# Clostridioides difficile tsf – Elongation factor Ts [Q185S9]

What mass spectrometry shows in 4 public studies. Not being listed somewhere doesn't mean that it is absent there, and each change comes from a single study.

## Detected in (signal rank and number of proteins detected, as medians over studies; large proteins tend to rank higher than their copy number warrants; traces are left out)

- cultured cells (Clostridioides difficile with Agathobacter rectalis)	rank 44 of 1700 (1 study)
- cultured cells	rank 86 of 1600 (3 studies, 72 to 100)
- spores	rank 220 of 1100 (1 study)

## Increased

- Clostridioides difficile 630 grown anaerobically in mGAM medium | co-culture with Agathobacter rectalis vs mono-culture | 2.1x (n=4)